== Mus musculus Fhl3 (Four and a half LIM domains protein 3) (entries 1 to 151 of 303) ==

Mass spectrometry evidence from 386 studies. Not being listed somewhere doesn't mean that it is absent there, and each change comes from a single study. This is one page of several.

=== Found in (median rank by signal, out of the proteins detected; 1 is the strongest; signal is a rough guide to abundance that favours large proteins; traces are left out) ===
  mesangial cells; no. 140 of 3500 (1 study)
  kidney glomerulus; no. 250 of 8800 (1 study)
  flexor digitorum brevis muscle; no. 170 of 1700 (1 study)
  RAW264.7 cells (Mus musculus with Streptococcus suis); no. 280 of 2800 (1 study)
  glomeruli; no. 560 of 9700 (1 study)
  podocytes; no. 500 of 7400 (1 study)
  extensor digitorum longus muscle; no. 350 of 3400 (2 studies, 260 to 440)
  soleus muscle; no. 320 of 2700 (9 studies, middle half 260 to 420)
  gastrocnemius muscle; no. 330 of 2700 (7 studies, 270 to 450)
  thoracic aorta; no. 620 of 7900 (1 study)
  quadriceps muscle; no. 390 of 3100 (3 studies, 360 to 460)
  blood myeloid cells; no. 600 of 6000 (1 study)
  plantaris muscle; no. 140 of 300 (1 study)
  muscle; no. 470 of 3500 (3 studies, 330 to 910)
  skeletal muscle; no. 460 of 3200 (17 studies, middle half 330 to 550)
  glomerulus; no. 680 of 5100 (4 studies, 320 to 1300)
  skeletal muscle fibers; no. 390 of 1500 (3 studies, 280 to 610)
  tibialis anterior muscle; no. 460 of 1900 (4 studies, 340 to 540)
  mast cells; no. 910 of 6600 (1 study)
  triceps brachii muscle; no. 500 of 2000 (1 study)
  immortalized bone marrow-derived macrophages; no. 760 of 4400 (5 studies, 520 to 1800)
  muscle-tendon junction; no. 670 of 3400 (1 study)
  rectus femoris muscle; no. 600 of 2700 (1 study)
  spinal cord stem cell cultures; no. 1100 of 7700 (1 study)
  skin fibroblasts; no. 910 of 5400 (1 study)
  RAW264.7 cells; no. 920 of 5100 (4 studies, 680 to 1200)
  E0771 cells; no. 1000 of 6000 (1 study)
  J774A.1 cells; no. 1100 of 5900 (1 study)
  C2C12 myotubes; no. 880 of 3700 (4 studies, 640 to 1700)
  cortical astrocytes; no. 1200 of 6500 (1 study)
  diaphragm; no. 1200 of 6100 (1 study)
  osteoclasts; no. 940 of 3400 (1 study)
  peritoneal macrophages; no. 1400 of 6800 (1 study)
  sciatic nerve; no. 1300 of 6400 (5 studies, 1200 to 2000)
  Hoxb8-derived macrophages; no. 1200 of 5100 (2 studies, 920 to 1500)
  small cell lung cancer cells; no. 1300 of 5700 (1 study)
  reprogrammed hepatocytes; no. 1100 of 3800 (1 study)
  tenocytes; no. 1400 of 6200 (1 study)
  C2C12 cells; no. 1400 of 6100 (2 studies, 930 to 1800)
  bone marrow-derived macrophages; no. 1300 of 5600 (10 studies, middle half 1200 to 1900)
  embryonic fibroblasts; no. 1300 of 5000 (25 studies, middle half 1000 to 1500)
  BMA3.1A7 cells; no. 1400 of 5500 (1 study)
  induced regulatory T cells; no. 1100 of 3800 (1 study)
  MPC3 cells; no. 940 of 2500 (1 study)
  calvarial osteoblasts; no. 1300 of 4800 (1 study)
  CD4+ T cells; no. 1600 of 7100 (7 studies, 1300 to 4200)
  spermatocytes; no. 1600 of 7000 (1 study)
  aortic root; no. 940 of 2400 (1 study)
  Hepa 1-6 cells; no. 1500 of 6100 (2 studies, 890 to 2100)
  tendon; no. 1200 of 3600 (1 study)
  C2C12 myoblasts; no. 810 of 1700 (1 study)
  pancreatic cancer cells; no. 1700 of 7100 (1 study)
  spermatogonia; no. 1600 of 5900 (2 studies, 1400 to 1700)
  bEnd.3 cells; no. 1500 of 5300 (2 studies, 1000 to 2000)
  NIH-3T3 cells; no. 1400 of 4900 (7 studies, 740 to 2500)
  aorta; no. 1300 of 4000 (4 studies, 390 to 1600)
  skin; no. 1600 of 5500 (2 studies, 1300 to 1900)
  cardiac outflow tract; no. 1700 of 6200 (1 study)
  renal proximal tubule cells; no. 960 of 2000 (1 study)
  activated CD4+ T cells; no. 1400 of 4600 (2 studies, 1200 to 1700)
  gonadal white adipocytes; no. 1900 of 7600 (1 study)
  muscle stem cells; no. 1600 of 5900 (2 studies, 1400 to 1900)
  AML12 cells; no. 1400 of 4100 (3 studies, 830 to 1900)
  Neuro-2a cells; no. 1900 of 6900 (3 studies, 1400 to 2300)
  cultured microglia; no. 1900 of 7000 (1 study)
  mammary tumor cells; no. 1200 of 2700 (1 study)
  naive CD4+ T cells; no. 1500 of 4200 (2 studies, 800 to 2200)
  Th17 cells; no. 1800 of 6000 (1 study)
  fibroblasts; no. 1900 of 6400 (2 studies, 1500 to 2300)
  neural progenitor cells; no. 1600 of 4600 (2 studies, 950 to 2300)
  BV-2 cells; no. 1900 of 6200 (3 studies, 1800 to 2300)
  Hoxb8-FL cells; no. 1200 of 2600 (1 study)
  T cells; no. 1900 of 6100 (3 studies, 1700 to 3100)
  subcutaneous adipose tissue; no. 2000 of 6200 (2 studies, 1000 to 2900)
  bone marrow neutrophils; no. 1500 of 3800 (2 studies, 1300 to 1800)
  primary myoblasts; no. 1800 of 5000 (2 studies)
  liver sinusoidal endothelial cells; no. 2000 of 6500 (1 study)
  hepatoma cells; no. 2400 of 8600 (1 study)
  MEF cells; no. 1900 of 5100 (1 study)
  brown adipose tissue; no. 2000 of 6000 (4 studies, 840 to 3500)
  lung fibroblasts; no. 2200 of 7100 (1 study)
  peripheral nerve; no. 1400 of 2900 (1 study)
  glomerular endothelial cells; no. 1700 of 4000 (1 study)
  thymus; no. 2400 of 7800 (3 studies, 1900 to 3100)
  testis; no. 2500 of 8900 (2 studies, 2400 to 2700)
  muscle satellite cells; no. 1400 of 2700 (1 study)
  lung neutrophils; no. 1700 of 4000 (2 studies, 1300 to 2100)
  granulosa cells; no. 1500 of 3200 (1 study)
  pericytes; no. 1900 of 5000 (1 study)
  MutuDC cells; no. 2200 of 6400 (1 study)
  back skin; no. 1700 of 3600 (1 study)
  posterior presomitic mesoderm; no. 2400 of 7400 (1 study)
  microglia; no. 2200 of 6100 (8 studies, middle half 2100 to 2700)
  γδT17 cells; no. 2200 of 6100 (1 study)
  subcutaneous white adipose tissue; no. 2200 of 6100 (3 studies, 1700 to 3300)
  intestine; no. 2500 of 7800 (2 studies, 1800 to 3300)
  GT1-7 cells; no. 1800 of 3700 (1 study)
  iKras PDAC cells; no. 2100 of 5100 (1 study)
  paw skin; no. 2400 of 6900 (2 studies, 2000 to 2800)
  somites; no. 2500 of 7500 (1 study)
  retinal progenitor cells; no. 2000 of 4700 (1 study)
  cerebral microvessels; no. 1400 of 2300 (1 study)
  pancreatic cancer organoids; no. 2100 of 5100 (1 study)
  macrophages; no. 2200 of 5500 (2 studies, 1800 to 2600)
  kidney tubules; no. 2300 of 6100 (2 studies, 2100 to 2600)
  CD8+ T cells; no. 2500 of 6700 (13 studies, middle half 2100 to 3000)
  superior mesenteric artery; no. 1500 of 2400 (1 study)
  kidney medullary cells; no. 2000 of 4200 (1 study)
  visceral adipose tissue; no. 2400 of 6300 (2 studies, 2100 to 2800)
  peritoneal exudate cells; no. 2100 of 4700 (1 study)
  anterior presomitic mesoderm; no. 2600 of 7500 (1 study)
  mIMCD-3 cells; no. 2200 of 5100 (2 studies, 1900 to 2500)
  lymph node T cells; no. 2600 of 7000 (1 study)
  N9 microglia; no. 2500 of 6300 (1 study)
  LLC cells; no. 2400 of 5500 (1 study)
  kidney; no. 2400 of 5800 (16 studies, middle half 2100 to 2700)
  LM3 cells; no. 2400 of 5800 (1 study)
  IMG microglial cells; no. 2800 of 7700 (2 studies, 2100 to 3500)
  femur; no. 2000 of 3700 (2 studies, 770 to 3200)
  Th2 cells; no. 2800 of 7200 (2 studies, 2400 to 3200)
  synovial fluid cells; no. 1900 of 3100 (1 study)
  Ba/F3 cells; no. 2400 of 5300 (2 studies, 2400 to 2500)
  KPK cells; no. 2000 of 3700 (1 study)
  brain endothelial cells; no. 2200 of 4300 (5 studies, 1900 to 4200)
  pelvis; no. 2700 of 6100 (1 study)
  preosteoclasts; no. 2500 of 5600 (1 study)
  heart; no. 2300 of 4500 (18 studies, middle half 2200 to 2600)
  stomach; no. 3100 of 8000 (2 studies, 1800 to 4300)
  epididymal white adipose tissue; no. 2600 of 5500 (4 studies, 740 to 2900)
  MH22a cells; no. 2800 of 6300 (1 study)
  circle of Willis; no. 2200 of 4000 (1 study)
  forearm bone; no. 2800 of 6400 (1 study)
  NCU10K cells; no. 2100 of 3600 (1 study)
  Hoxb8-derived neutrophils; no. 2200 of 3900 (1 study)
  activated B cells; no. 3100 of 7800 (2 studies, 2500 to 3700)
  activated splenocytes; no. 2500 of 5000 (1 study)
  hematopoietic progenitor cells; no. 2900 of 6600 (1 study)
  ovary; no. 3000 of 6900 (2 studies, 2500 to 3400)
  Pfa1 cells; no. 2300 of 4100 (1 study)
  right ventricle; no. 2500 of 4900 (3 studies, 2200 to 2900)
  embryo head; no. 3100 of 7400 (1 study)
  liver endothelial cells; no. 2300 of 4100 (1 study)
  lung adenocarcinoma cells; no. 2700 of 5500 (1 study)
  spleen; no. 3200 of 7800 (8 studies, middle half 2600 to 3500)
  pancreatic epithelial cells; no. 2700 of 5400 (1 study)
  KP-1 cells; no. 2200 of 3600 (1 study)
  left ventricle; no. 2600 of 4900 (3 studies, 2300 to 2800)
  blood progenitor cells; no. 3400 of 8300 (1 study)
  embryonic stem cells; no. 2800 of 5700 (15 studies, middle half 2300 to 3800)
  forepaw; no. 2200 of 3500 (1 study)
  spinal cord neural stem cells; no. 2700 of 5400 (1 study)